== Proteome of human DLD1 colorectal carcinoma cells with and without interferon-gamma exposure (rows 1–463 of 4630) ==

DLD1 is a microsatellite-unstable human colorectal adenocarcinoma cell line. Here the cells were grown for a week, either untreated, given interferon-gamma for the whole week, or given it only for the final day, and then lysed whole in SDS buffer. Interferon-gamma signals mainly through STAT1 to switch on antigen processing and presentation genes. This page pools all three conditions.

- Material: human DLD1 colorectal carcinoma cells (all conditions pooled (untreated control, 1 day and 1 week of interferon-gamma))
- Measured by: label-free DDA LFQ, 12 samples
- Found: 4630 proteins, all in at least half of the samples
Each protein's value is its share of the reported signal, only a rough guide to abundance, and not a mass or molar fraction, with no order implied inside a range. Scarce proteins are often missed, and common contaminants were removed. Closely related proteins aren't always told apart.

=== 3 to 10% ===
- Keratin, type II cytoskeletal 8 (KRT8) [P05787]

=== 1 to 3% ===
- Actin, cytoplasmic 2 (ACTG1) [P63261]
- Elongation factor 1-alpha 1 (EEF1A1/EEF1A1P5) [P68104]
- Elongation factor 2 (EEF2) [P13639]
- Alpha-enolase (ENO1) [P06733]
- Glyceraldehyde-3-phosphate dehydrogenase (GAPDH) [P04406]
- Histone H2B type 2-E (H2BC21/H2BC3/H2BC17/…) [Q16778]
- Histone H4 (H4C1) [P62805]
- Heat shock protein HSP 90-beta (HSP90AB1) [P08238]
- Heat shock cognate 71 kDa protein (HSPA8) [P11142]
- Keratin, type I cytoskeletal 18 (KRT18) [P05783]
- Pyruvate kinase PKM (PKM) [P14618]

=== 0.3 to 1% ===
- Alpha-actinin-4 (ACTN4) [O43707]
- Neuroblast differentiation-associated protein AHNAK (AHNAK) [Q09666]
- Fructose-bisphosphate aldolase A (ALDOA) [P04075]
- Annexin A2 (ANXA2/ANXA2P2) [P07355]
- Clathrin heavy chain 1 (CLTC) [Q00610]
- Cytoplasmic dynein 1 heavy chain 1 (DYNC1H1) [Q14204]
- Ezrin (EZR) [P15311]
- Fatty acid synthase (FASN) [P49327]
- Glucose-6-phosphate isomerase (GPI) [P06744]
- Histone H2A type 2-A (H2AC18/H2AC20) [Q6FI13]
- Histone H2AX (H2AX) [P16104]
- Histone H3.2 (H3C15/H3-4/H3C1) [Q71DI3]
- Heterogeneous nuclear ribonucleoprotein K (HNRNPK) [P61978]
- Heat shock protein HSP 90-alpha (HSP90AA1) [P07900]
- Endoplasmin (HSP90B1) [P14625]
- Endoplasmic reticulum chaperone BiP (HSPA5) [P11021]
- 60 kDa heat shock protein, mitochondrial (HSPD1) [P10809]
- Keratin, type I cytoskeletal 19 (KRT19) [P08727]
- L-lactate dehydrogenase A chain (LDHA) [P00338]
- L-lactate dehydrogenase B chain (LDHB) [P07195]
- Prelamin-A/C (LMNA) [P02545]
- Malate dehydrogenase, mitochondrial (MDH2) [P40926]
- Myosin-9 (MYH9) [P35579]
- Nucleolin (NCL) [P19338]
- Nucleophosmin (NPM1) [P06748]
- Protein disulfide-isomerase (P4HB) [P07237]
- Profilin-1 (PFN1) [P07737]
- Phosphoglycerate kinase 1 (PGK1) [P00558]
- Plectin (PLEC) [Q15149]
- Peptidyl-prolyl cis-trans isomerase A (PPIA) [P62937]
- Peroxiredoxin-1 (PRDX1) [Q06830]
- DNA-dependent protein kinase catalytic subunit (PRKDC) [P78527]
- Transketolase (TKT) [P29401]
- Triosephosphate isomerase (TPI1) [P60174]
- Tubulin alpha-1B chain (TUBA1B) [P68363]
- Tubulin beta-4B chain (TUBB4B/TUBB4A) [P68371]
- Tryptophan--tRNA ligase, cytoplasmic (WARS1) [P23381]
- 14-3-3 protein epsilon (YWHAE) [P62258]
- 14-3-3 protein zeta/delta (YWHAZ) [P63104]

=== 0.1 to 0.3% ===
- ATP-citrate synthase (ACLY) [P53396]
- Actin, alpha cardiac muscle 1 (ACTC1/ACTG2/ACTA1/…) [P68032]
- Annexin A1 (ANXA1) [P04083]
- Annexin A5 (ANXA5) [P08758]
- Bifunctional purine biosynthesis protein ATIC (ATIC) [P31939]
- ATP synthase F(1) complex subunit alpha, mitochondrial (ATP5F1A) [P25705]
- ATP synthase F(1) complex subunit beta, mitochondrial (ATP5F1B) [P06576]
- Calreticulin (CALR) [P27797]
- Cullin-associated NEDD8-dissociated protein 1 (CAND1) [Q86VP6]
- Calnexin (CANX) [P27824]
- Adenylyl cyclase-associated protein 1 (CAP1) [Q01518]
- T-complex protein 1 subunit beta (CCT2) [P78371]
- T-complex protein 1 subunit gamma (CCT3) [P49368]
- T-complex protein 1 subunit delta (CCT4) [P50991]
- T-complex protein 1 subunit epsilon (CCT5) [P48643]
- T-complex protein 1 subunit zeta (CCT6A) [P40227]
- T-complex protein 1 subunit eta (CCT7) [Q99832]
- T-complex protein 1 subunit theta (CCT8) [P50990]
- Cofilin-1 (CFL1) [P23528]
- Coatomer subunit alpha (COPA) [P53621]
- Exportin-2 (CSE1L) [P55060]
- Nucleolar RNA helicase 2 (DDX21) [Q9NR30]
- Spliceosome RNA helicase DDX39B (DDX39B) [Q13838]
- Probable ATP-dependent RNA helicase DDX5 (DDX5) [P17844]
- Dihydropyrimidinase-related protein 2 (DPYSL2) [Q16555]
- Elongation factor 1-delta (EEF1D) [P29692]
- Elongation factor 1-gamma (EEF1G) [P26641]
- Eukaryotic initiation factor 4A-I (EIF4A1) [P60842]
- Eukaryotic translation initiation factor 5A-1 (EIF5A/EIF5AL1) [P63241]
- Epoxide hydrolase 1 (EPHX1) [P07099]
- Bifunctional glutamate/proline--tRNA ligase (EPRS1) [P07814]
- Filamin-B (FLNB) [O75369]
- Neutral alpha-glucosidase AB (GANAB) [Q14697]
- Glycine--tRNA ligase (GARS1) [P41250]
- Stalled ribosome sensor GCN1 (GCN1) [Q92616]
- Rab GDP dissociation inhibitor beta (GDI2) [P50395]
- Histone H1.4 (H1-4) [P10412]
- Histone H1.5 (H1-5) [P16401]
- High mobility group protein B1 (HMGB1/HMGB1P1) [P09429]
- Heterogeneous nuclear ribonucleoprotein A1 (HNRNPA1/HNRNPA1L2) [P09651]
- Heterogeneous nuclear ribonucleoproteins A2/B1 (HNRNPA2B1) [P22626]
- Heterogeneous nuclear ribonucleoproteins C1/C2 (HNRNPC) [P07910]
- Heterogeneous nuclear ribonucleoprotein M (HNRNPM) [P52272]
- Heterogeneous nuclear ribonucleoprotein U (HNRNPU) [Q00839]
- Heat shock 70 kDa protein 4 (HSPA4) [P34932]
- Stress-70 protein, mitochondrial (HSPA9) [P38646]
- 10 kDa heat shock protein, mitochondrial (HSPE1) [P61604]
- Isocitrate dehydrogenase [NADP] cytoplasmic (IDH1) [O75874]
- Interleukin enhancer-binding factor 3 (ILF3) [Q12906]
- Inosine-5'-monophosphate dehydrogenase 2 (IMPDH2) [P12268]
- Importin-5 (IPO5) [O00410]
- Importin subunit beta-1 (KPNB1) [Q14974]
- Galectin-3 (LGALS3) [P17931]
- Lamin-B1 (LMNB1) [P20700]
- Leucine-rich PPR motif-containing protein, mitochondrial (LRPPRC) [P42704]
- Malate dehydrogenase, cytoplasmic (MDH1) [P40925]
- C-1-tetrahydrofolate synthase, cytoplasmic (MTHFD1) [P11586]
- Nucleoside diphosphate kinase B (NME2) [P22392]
- Proliferation-associated protein 2G4 (PA2G4) [Q9UQ80]
- Polyadenylate-binding protein 1 (PABPC1/PABPC3) [P11940]
- Bifunctional phosphoribosylaminoimidazole carboxylase/phosphoribosylaminoimidazole succinocarboxamide synthetase (PAICS) [P22234]
- Parkinson disease protein 7 (PARK7) [Q99497]
- Poly [ADP-ribose] polymerase 1 (PARP1) [P09874]
- Poly(rC)-binding protein 1 (PCBP1) [Q15365]
- Protein disulfide-isomerase A3 (PDIA3) [P30101]
- Protein disulfide-isomerase A6 (PDIA6) [Q15084]
- Phosphoglycerate mutase 1 (PGAM1) [P18669]
- Prohibitin 1 (PHB1) [P35232]
- Prohibitin-2 (PHB2) [Q99623]
- D-3-phosphoglycerate dehydrogenase (PHGDH) [O43175]
- Inorganic pyrophosphatase (PPA1) [Q15181]
- Peptidyl-prolyl cis-trans isomerase B (PPIB) [P23284]
- Peroxiredoxin-2 (PRDX2) [P32119]
- Peroxiredoxin-5, mitochondrial (PRDX5) [P30044]
- Peroxiredoxin-6 (PRDX6) [P30041]
- Phosphoserine aminotransferase (PSAT1) [Q9Y617]
- Proteasome activator complex subunit 1 (PSME1) [Q06323]
- Proteasome activator complex subunit 2 (PSME2) [Q9UL46]
- Polypyrimidine tract-binding protein 1 (PTBP1) [P26599]
- Small ribosomal subunit protein RACK1 (RACK1) [P63244]
- GTP-binding nuclear protein Ran (RAN) [P62826]
- Large ribosomal subunit protein eL13 (RPL13) [P26373]
- Large ribosomal subunit protein uL3 (RPL3) [P39023]
- Large ribosomal subunit protein uL4 (RPL4) [P36578]
- Large ribosomal subunit protein uL18 (RPL5) [P46777]
- Large ribosomal subunit protein eL6 (RPL6) [Q02878]
- Large ribosomal subunit protein uL30 (RPL7) [P18124]
- Large ribosomal subunit protein eL8 (RPL7A) [P62424]
- Large ribosomal subunit protein uL10 (RPLP0/RPLP0P6) [P05388]
- Large ribosomal subunit protein P2 (RPLP2) [P05387]
- Small ribosomal subunit protein uS5 (RPS2) [P15880]
- Ubiquitin-ribosomal protein eS31 fusion protein (RPS27A) [P62979]
- Small ribosomal subunit protein uS3 (RPS3) [P23396]
- Small ribosomal subunit protein eS1 (RPS3A) [P61247]
- Small ribosomal subunit protein eS4, X isoform (RPS4X) [P62701]
- Small ribosomal subunit protein eS7 (RPS7) [P62081]
- Small ribosomal subunit protein uS4 (RPS9) [P46781]
- Small ribosomal subunit protein uS2 (RPSA) [P08865]
- Leukocyte elastase inhibitor (SERPINB1) [P30740]
- 14-3-3 protein sigma (SFN) [P31947]
- Splicing factor, proline- and glutamine-rich (SFPQ) [P23246]
- ADP/ATP translocase 3 (SLC25A6) [P12236]
- Spectrin alpha chain, non-erythrocytic 1 (SPTAN1) [Q13813]
- Spectrin beta chain, non-erythrocytic 1 (SPTBN1) [Q01082]
- Signal transducer and activator of transcription 1-alpha/beta (STAT1) [P42224]
- Stress-induced-phosphoprotein 1 (STIP1) [P31948]
- Heterogeneous nuclear ribonucleoprotein Q (SYNCRIP) [O60506]
- T-complex protein 1 subunit alpha (TCP1) [P17987]
- Talin-1 (TLN1) [Q9Y490]
- Thymosin beta-10 (TMSB10) [P63313]
- Translationally-controlled tumor protein (TPT1) [P13693]
- Tubulin beta chain (TUBB) [P07437]
- Elongation factor Tu, mitochondrial (TUFM) [P49411]
- Thioredoxin (TXN) [P10599]
- Ubiquitin-like modifier-activating enzyme 1 (UBA1) [P22314]
- Vinculin (VCL) [P18206]
- Transitional endoplasmic reticulum ATPase (VCP) [P55072]
- X-ray repair cross-complementing protein 5 (XRCC5) [P13010]
- X-ray repair cross-complementing protein 6 (XRCC6) [P12956]
- Tyrosine--tRNA ligase, cytoplasmic (YARS1) [P54577]

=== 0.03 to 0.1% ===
- Alanine--tRNA ligase, cytoplasmic (AARS1) [P49588]
- ATP-dependent translocase ABCB1 (ABCB1) [P08183]
- Acetyl-CoA acetyltransferase, mitochondrial (ACAT1) [P24752]
- Alpha-actinin-1 (ACTN1) [P12814]
- Actin-related protein 2 (ACTR2) [P61160]
- Actin-related protein 3 (ACTR3) [P61158]
- Double-stranded RNA-specific adenosine deaminase (ADAR) [P55265]
- Anterior gradient protein 2 homolog (AGR2) [O95994]
- Adenosylhomocysteinase (AHCY) [P23526]
- Activator of 90 kDa heat shock protein ATPase homolog 1 (AHSA1) [O95433]
- Adenylate kinase 2, mitochondrial (AK2) [P54819]
- Aldehyde dehydrogenase X, mitochondrial (ALDH1B1) [P30837]
- Annexin A3 (ANXA3) [P12429]
- AP-2 complex subunit beta (AP2B1) [P63010]
- DNA repair nuclease/redox regulator APEX1 (APEX1) [P27695]
- Adenine phosphoribosyltransferase (APRT) [P07741]
- ADP-ribosylation factor 1 (ARF1/ARF3) [P84077]
- ADP-ribosylation factor 4 (ARF4) [P18085]
- Rho GDP-dissociation inhibitor 1 (ARHGDIA) [P52565]
- Argininosuccinate synthase (ASS1) [P00966]
- Sodium/potassium-transporting ATPase subunit alpha-1 (ATP1A1) [P05023]
- Sarcoplasmic/endoplasmic reticulum calcium ATPase 2 (ATP2A2) [P16615]
- B-cell receptor-associated protein 31 (BCAP31) [P51572]
- Complement component 1 Q subcomponent-binding protein, mitochondrial (C1QBP) [Q07021]
- Calcyclin-binding protein (CACYBP) [Q9HB71]
- Multifunctional protein CAD (CAD) [P27708]
- Calmodulin-3 (CALM3/CALM2/CALM1) [P0DP25]
- Calumenin (CALU) [O43852]
- Calpain-1 catalytic subunit (CAPN1) [P07384]
- Calpain small subunit 1 (CAPNS1) [P04632]
- F-actin-capping protein subunit beta (CAPZB) [P47756]
- Cell cycle and apoptosis regulator protein 2 (CCAR2) [Q8N163]
- Hsp90 co-chaperone Cdc37 (CDC37) [Q16543]
- Cytoskeleton-associated protein 4 (CKAP4) [Q07065]
- Chloride intracellular channel protein 1 (CLIC1) [O00299]
- Cytosolic non-specific dipeptidase (CNDP2) [Q96KP4]
- Coatomer subunit beta (COPB1) [P53618]
- Coatomer subunit beta' (COPB2) [P35606]
- Coatomer subunit gamma-1 (COPG1) [Q9Y678]
- Coronin-1C (CORO1C) [Q9ULV4]
- Oxygen-dependent coproporphyrinogen-III oxidase, mitochondrial (CPOX) [P36551]
- Quinone oxidoreductase (CRYZ) [Q08257]
- Citrate synthase, mitochondrial (CS) [O75390]
- Cystatin-B (CSTB) [P04080]
- Catenin beta-1 (CTNNB1) [P35222]
- Cytochrome c (CYCS) [P99999]
- Aspartate--tRNA ligase, cytoplasmic (DARS1) [P14868]
- Acyl-CoA-binding protein (DBI) [P07108]
- ATP-dependent RNA helicase DDX1 (DDX1) [Q92499]
- Probable ATP-dependent RNA helicase DDX17 (DDX17) [Q92841]
- ATP-dependent RNA helicase DDX3X (DDX3X/DDX3Y) [O00571]
- ATP-dependent RNA helicase DHX15 (DHX15) [O43143]
- ATP-dependent RNA helicase A (DHX9) [Q08211]
- Dynamin-2 (DNM2) [P50570]
- Desmoglein-2 (DSG2) [Q14126]
- Desmoplakin (DSP) [P15924]
- Delta(3,5)-Delta(2,4)-dienoyl-CoA isomerase, mitochondrial (ECH1) [Q13011]
- Enoyl-CoA hydratase, mitochondrial (ECHS1) [P30084]
- Early endosome antigen 1 (EEA1) [Q15075]
- Elongation factor 1-beta (EEF1B2) [P24534]
- 116 kDa U5 small nuclear ribonucleoprotein component (EFTUD2) [Q15029]
- Eukaryotic translation initiation factor 2 subunit 1 (EIF2S1) [P05198]
- Eukaryotic translation initiation factor 2 subunit 2 (EIF2S2) [P20042]
- Eukaryotic translation initiation factor 2 subunit 3 (EIF2S3/EIF2S3B) [P41091]
- Eukaryotic translation initiation factor 3 subunit A (EIF3A) [Q14152]
- Eukaryotic translation initiation factor 3 subunit B (EIF3B) [P55884]
- Eukaryotic translation initiation factor 3 subunit C (EIF3C/EIF3CL) [Q99613]
- Eukaryotic translation initiation factor 3 subunit E (EIF3E) [P60228]
- Eukaryotic initiation factor 4A-III (EIF4A3) [P38919]
- Eukaryotic translation initiation factor 4 gamma 1 (EIF4G1) [Q04637]
- Eukaryotic translation initiation factor 4H (EIF4H) [Q15056]
- Eukaryotic translation initiation factor 6 (EIF6) [P56537]
- Fatty acid-binding protein 5 (FABP5) [Q01469]
- rRNA 2'-O-methyltransferase fibrillarin (FBL) [P22087]
- Fc receptor-like protein 3 (FCRL3) [Q96P31]
- Fumarate hydratase, mitochondrial (FH) [P07954]
- Peptidyl-prolyl cis-trans isomerase FKBP4 (FKBP4) [Q02790]
- Far upstream element-binding protein 1 (FUBP1) [Q96AE4]
- Glucose-6-phosphate 1-dehydrogenase (G6PD) [P11413]
- Trifunctional purine biosynthetic protein adenosine-3 (GART) [P22102]
- Glutamine--fructose-6-phosphate aminotransferase [isomerizing] 1 (GFPT1) [Q06210]
- Lactoylglutathione lyase (GLO1) [Q04760]
- Glutamate dehydrogenase 1, mitochondrial (GLUD1/GLUD2) [P00367]
- Aspartate aminotransferase, cytoplasmic (GOT1) [P17174]
- Aspartate aminotransferase, mitochondrial (GOT2) [P00505]
- Glutathione reductase, mitochondrial (GSR) [P00390]
- Glutathione synthetase (GSS) [P48637]
- Glutathione S-transferase P (GSTP1) [P09211]
- Histone H2B type 1-M (H2BC14/H2BC15/H2BC9/…) [Q99879]
- Trifunctional enzyme subunit alpha, mitochondrial (HADHA) [P40939]
- Trifunctional enzyme subunit beta, mitochondrial (HADHB) [P55084]
- Hepatoma-derived growth factor (HDGF) [P51858]
- Vigilin (HDLBP) [Q00341]
- Hexokinase-1 (HK1) [P19367]
- Heterogeneous nuclear ribonucleoprotein A3 (HNRNPA3) [P51991]
- Heterogeneous nuclear ribonucleoprotein D0 (HNRNPD) [Q14103]
- Heterogeneous nuclear ribonucleoprotein H (HNRNPH1) [P31943]
- Heterogeneous nuclear ribonucleoprotein L (HNRNPL) [P14866]
- Heterogeneous nuclear ribonucleoprotein R (HNRNPR) [O43390]
- 3-hydroxyacyl-CoA dehydrogenase type-2 (HSD17B10) [Q99714]
- Heat shock 70 kDa protein 1B (HSPA1B/HSPA1A) [P0DMV9]
- Heat shock protein beta-1 (HSPB1) [P04792]
- Heat shock protein 105 kDa (HSPH1) [Q92598]
- E3 ubiquitin-protein ligase HUWE1 (HUWE1) [Q7Z6Z7]
- Hypoxia up-regulated protein 1 (HYOU1) [Q9Y4L1]
- Isoleucine--tRNA ligase, cytoplasmic (IARS1) [P41252]
- Interleukin enhancer-binding factor 2 (ILF2) [Q12905]
- MICOS complex subunit MIC60 (IMMT) [Q16891]
- Importin-7 (IPO7) [O95373]
- Ras GTPase-activating-like protein IQGAP1 (IQGAP1) [P46940]
- Junction plakoglobin (JUP) [P14923]
- Lysine--tRNA ligase (KARS1) [Q15046]
- KH domain-containing, RNA-binding, signal transduction-associated protein 1 (KHDRBS1) [Q07666]
- Far upstream element-binding protein 2 (KHSRP) [Q92945]
- Kinesin-1 heavy chain (KIF5B) [P33176]
- Cytosol aminopeptidase (LAP3) [P28838]
- LIM and SH3 domain protein 1 (LASP1) [Q14847]
- Protein ERGIC-53 (LMAN1) [P49257]
- Lamin-B2 (LMNB2) [Q03252]
- Leucine-rich repeat-containing protein 59 (LRRC59) [Q96AG4]
- Leukotriene A-4 hydrolase (LTA4H) [P09960]
- Microtubule-associated protein 4 (MAP4) [P27816]
- Methionine--tRNA ligase, cytoplasmic (MARS1) [P56192]
- Matrin-3 (MATR3) [P43243]
- Macrophage migration inhibitory factor (MIF) [P14174]
- S-methyl-5'-thioadenosine phosphorylase (MTAP) [Q13126]
- Myosin regulatory light chain 12A (MYL12A/MYL12B/MYL9) [P19105]
- Myosin light polypeptide 6 (MYL6) [P60660]
- Unconventional myosin-Ic (MYO1C) [O00159]
- Nicotinamide phosphoribosyltransferase (NAMPT) [P43490]
- Nucleosome assembly protein 1-like 1 (NAP1L1) [P55209]
- Asparagine--tRNA ligase, cytoplasmic (NARS1) [O43776]
- Nucleoside diphosphate kinase A (NME1) [P15531]
- Nucleolar and coiled-body phosphoprotein 1 (NOLC1) [Q14978]
- Non-POU domain-containing octamer-binding protein (NONO) [Q15233]
- Nucleolar protein 56 (NOP56) [O00567]
- Nucleolar protein 58 (NOP58) [Q9Y2X3]
- Puromycin-sensitive aminopeptidase (NPEPPS) [P55786]
- Nuclear migration protein nudC (NUDC) [Q9Y266]
- Nuclear mitotic apparatus protein 1 (NUMA1) [Q14980]
- Nuclear pore complex protein Nup205 (NUP205) [Q92621]
- Obg-like ATPase 1 (OLA1) [Q9NTK5]
- Prolyl 4-hydroxylase subunit alpha-1 (P4HA1) [P13674]
- Platelet-activating factor acetylhydrolase IB subunit alpha1 (PAFAH1B3) [Q15102]
- Poly(rC)-binding protein 2 (PCBP2) [Q15366]
- Phosphoenolpyruvate carboxykinase [GTP], mitochondrial (PCK2) [Q16822]
- Proliferating cell nuclear antigen (PCNA) [P12004]
- Programmed cell death 6-interacting protein (PDCD6IP) [Q8WUM4]
- Protein disulfide-isomerase A4 (PDIA4) [P13667]
- Pyridoxal kinase (PDXK) [O00764]
- Phosphatidylethanolamine-binding protein 1 (PEBP1) [P30086]
- ATP-dependent 6-phosphofructokinase, platelet type (PFKP) [Q01813]
- 6-phosphogluconate dehydrogenase, decarboxylating (PGD) [P52209]
- Phosphoglucomutase-1 (PGM1) [P36871]
- Serine/threonine-protein phosphatase PP1-alpha catalytic subunit (PPP1CA) [P62136]
- Serine/threonine-protein phosphatase 2A 65 kDa regulatory subunit A alpha isoform (PPP2R1A) [P30153]
- Thioredoxin-dependent peroxide reductase, mitochondrial (PRDX3) [P30048]
- Glucosidase 2 subunit beta (PRKCSH) [P14314]
- Protein arginine N-methyltransferase 1 (PRMT1) [Q99873]
- Pre-mRNA-processing-splicing factor 8 (PRPF8) [Q6P2Q9]
- Proteasome subunit alpha type-1 (PSMA1) [P25786]
- Proteasome subunit alpha type-2 (PSMA2) [P25787]
- Proteasome subunit alpha type-3 (PSMA3) [P25788]
- Proteasome subunit alpha type-4 (PSMA4) [P25789]
- Proteasome subunit alpha type-5 (PSMA5) [P28066]
- Proteasome subunit alpha type-6 (PSMA6) [P60900]
- Proteasome subunit alpha type-7 (PSMA7) [O14818]
- Proteasome subunit beta type-1 (PSMB1) [P20618]
- 26S proteasome regulatory subunit 4 (PSMC1) [P62191]
- 26S proteasome regulatory subunit 7 (PSMC2) [P35998]
- 26S proteasome regulatory subunit 6A (PSMC3) [P17980]
- 26S proteasome regulatory subunit 6B (PSMC4) [P43686]
- 26S proteasome regulatory subunit 8 (PSMC5) [P62195]
- 26S proteasome non-ATPase regulatory subunit 1 (PSMD1) [Q99460]
- 26S proteasome non-ATPase regulatory subunit 11 (PSMD11) [O00231]
- 26S proteasome non-ATPase regulatory subunit 13 (PSMD13) [Q9UNM6]
- 26S proteasome non-ATPase regulatory subunit 2 (PSMD2) [Q13200]
- 26S proteasome non-ATPase regulatory subunit 3 (PSMD3) [O43242]
- Prothymosin alpha (PTMA) [P06454]
- Pyrroline-5-carboxylate reductase 1, mitochondrial (PYCR1) [P32322]
- Glutamine--tRNA ligase (QARS1) [P47897]
- Ras-related protein Rab-10 (RAB10) [P61026]
- Ras-related protein Rab-11B (RAB11B) [Q15907]
- Ras-related protein Rab-1A (RAB1A) [P62820]
- Ras-related protein Rab-6A (RAB6A) [P20340]
- Ras-related protein Rab-7a (RAB7A) [P51149]
- UV excision repair protein RAD23 homolog B (RAD23B) [P54727]
- Ran-specific GTPase-activating protein (RANBP1) [P43487]
- Arginine--tRNA ligase, cytoplasmic (RARS1) [P54136]
- RNA-binding motif protein, X chromosome (RBMX) [P38159]
- Reticulocalbin-1 (RCN1) [Q15293]
- Aminopeptidase B (RNPEP) [Q9H4A4]
- Large ribosomal subunit protein uL16 (RPL10) [P27635]
- Large ribosomal subunit protein uL1 (RPL10A) [P62906]
- Large ribosomal subunit protein uL5 (RPL11) [P62913]
- Large ribosomal subunit protein uL11 (RPL12) [P30050]
- Large ribosomal subunit protein uL13 (RPL13A) [P40429]
- Large ribosomal subunit protein eL14 (RPL14) [P50914]
- Large ribosomal subunit protein eL15 (RPL15) [P61313]
- Large ribosomal subunit protein uL22 (RPL17) [P18621]
- Large ribosomal subunit protein eL18 (RPL18) [Q07020]
- Large ribosomal subunit protein eL21 (RPL21) [P46778]
- Large ribosomal subunit protein eL22 (RPL22) [P35268]
- Large ribosomal subunit protein uL14 (RPL23) [P62829]
- Large ribosomal subunit protein uL23 (RPL23A) [P62750]
- Large ribosomal subunit protein eL24 (RPL24) [P83731]
- Large ribosomal subunit protein eL27 (RPL27) [P61353]
- Large ribosomal subunit protein uL15 (RPL27A) [P46776]
- Large ribosomal subunit protein uL29 (RPL35) [P42766]
- Large ribosomal subunit protein eL33 (RPL35A) [P18077]
- Large ribosomal subunit protein uL2 (RPL8) [P62917]
- Large ribosomal subunit protein uL6 (RPL9) [P32969]
- Large ribosomal subunit protein P1 (RPLP1) [P05386]
- Dolichyl-diphosphooligosaccharide--protein glycosyltransferase subunit 1 (RPN1) [P04843]
- Dolichyl-diphosphooligosaccharide--protein glycosyltransferase subunit 2 (RPN2) [P04844]
- Small ribosomal subunit protein uS17 (RPS11) [P62280]
- Small ribosomal subunit protein eS12 (RPS12) [P25398]
- Small ribosomal subunit protein uS15 (RPS13) [P62277]
- Small ribosomal subunit protein uS11 (RPS14) [P62263]
- Small ribosomal subunit protein uS8 (RPS15A) [P62244]
- Small ribosomal subunit protein uS9 (RPS16) [P62249]
- Small ribosomal subunit protein eS17 (RPS17) [P08708]
- Small ribosomal subunit protein uS13 (RPS18) [P62269]
- Small ribosomal subunit protein eS19 (RPS19) [P39019]
- Small ribosomal subunit protein uS10 (RPS20) [P60866]
- Small ribosomal subunit protein eS25 (RPS25) [P62851]
- Small ribosomal subunit protein uS7 (RPS5) [P46782]
- Small ribosomal subunit protein eS6 (RPS6) [P62753]
- Small ribosomal subunit protein eS8 (RPS8) [P62241]
- Ribosomal L1 domain-containing protein 1 (RSL1D1) [O76021]
- RNA-splicing ligase RtcB homolog (RTCB) [Q9Y3I0]
- RuvB-like 1 (RUVBL1) [Q9Y265]
- RuvB-like 2 (RUVBL2) [Q9Y230]
- Protein S100-A11 (S100A11) [P31949]
- Protein S100-A6 (S100A6) [P06703]
- Protein S100-P (S100P) [P25815]
- Serine--tRNA ligase, cytoplasmic (SARS1) [P49591]
- Succinate dehydrogenase [ubiquinone] flavoprotein subunit, mitochondrial (SDHA) [P31040]
- Protein transport protein Sec23B (SEC23B) [Q15437]
- Methanethiol oxidase (SELENBP1) [Q13228]
- Septin-9 (SEPTIN9) [Q9UHD8]
- SERPINE1 mRNA-binding protein 1 (SERBP1) [Q8NC51]
- Protein SET (SET/SETSIP) [Q01105]
- Splicing factor 3B subunit 1 (SF3B1) [O75533]
- Splicing factor 3B subunit 2 (SF3B2) [Q13435]
- Splicing factor 3B subunit 3 (SF3B3) [Q15393]
- Sideroflexin-1 (SFXN1) [Q9H9B4]
- Serine hydroxymethyltransferase, mitochondrial (SHMT2) [P34897]
- Solute carrier family 12 member 2 (SLC12A2) [P55011]
- Solute carrier family 25 member 3 (SLC25A3) [Q00325]
- ADP/ATP translocase 2 (SLC25A5) [P05141]
- Amino acid transporter heavy chain SLC3A2 (SLC3A2) [P08195]
- Staphylococcal nuclease domain-containing protein 1 (SND1) [Q7KZF4]
- U5 small nuclear ribonucleoprotein 200 kDa helicase (SNRNP200) [O75643]
- Small nuclear ribonucleoprotein Sm D2 (SNRPD2) [P62316]
- Superoxide dismutase [Cu-Zn] (SOD1) [P00441]
- Serine/arginine-rich splicing factor 1 (SRSF1) [Q07955]
- Lupus La protein (SSB) [P05455]
- FACT complex subunit SSRP1 (SSRP1) [Q08945]
- Hsc70-interacting protein (ST13/ST13P5/ST13P4) [P50502]
- Serine-threonine kinase receptor-associated protein (STRAP) [Q9Y3F4]
- FACT complex subunit SPT16 (SUPT16H) [Q9Y5B9]
- Transgelin-2 (TAGLN2) [P37802]
- Transaldolase (TALDO1) [P37837]
- Antigen peptide transporter 1 (TAP1) [Q03518]
- Threonine--tRNA ligase 1, cytoplasmic (TARS1) [P26639]
- Tubulin-specific chaperone A (TBCA) [O75347]
- Lamina-associated polypeptide 2, isoform alpha (TMPO) [P42166]
- Thymosin beta-4 (TMSB4X) [P62328]
- DNA topoisomerase 1 (TOP1) [P11387]
- Tropomyosin alpha-4 chain (TPM4) [P67936]
- Transcription intermediary factor 1-beta (TRIM28) [Q13263]
- Multifunctional methyltransferase subunit TRM112-like protein (TRMT112) [Q9UI30]
- Tubulin beta-2A chain (TUBB2A) [Q13885]
- E3 ubiquitin-protein ligase UBR4 (UBR4) [Q5T4S7]
- UDP-glucose 6-dehydrogenase (UGDH) [O60701]
- UTP--glucose-1-phosphate uridylyltransferase (UGP2) [Q16851]
- Cytochrome b-c1 complex subunit 2, mitochondrial (UQCRC2) [P22695]
- General vesicular transport factor p115 (USO1) [O60763]
- Ubiquitin carboxyl-terminal hydrolase 14 (USP14) [P54578]
- Vesicle-associated membrane protein-associated protein A (VAPA) [Q9P0L0]
- Valine--tRNA ligase (VARS1) [P26640]
- Non-selective voltage-gated ion channel VDAC1 (VDAC1) [P21796]
- Non-selective voltage-gated ion channel VDAC2 (VDAC2) [P45880]
- Vimentin (VIM) [P08670]
- WD repeat-containing protein 1 (WDR1) [O75083]
- Exportin-1 (XPO1) [O14980]
- Y-box-binding protein 1 (YBX1) [P67809]
- 14-3-3 protein beta/alpha (YWHAB) [P31946]
- 14-3-3 protein gamma (YWHAG) [P61981]
- 14-3-3 protein eta (YWHAH) [Q04917]
- 14-3-3 protein theta (YWHAQ) [P27348]

The simple-epithelium keratins 8, 18 and 19 rank among the most abundant proteins, as expected for a carcinoma of intestinal epithelial origin, alongside actin, glycolytic enzymes and chaperones. Tryptophan--tRNA ligase (WARS1), which interferon-gamma strongly induces, ranks unusually high, probably because the pool includes the treated cells. Values are each protein's share of total measured intensity, not absolute amounts. The twelve replicates are four cultures per condition of a single cell line, not samples from independent individuals.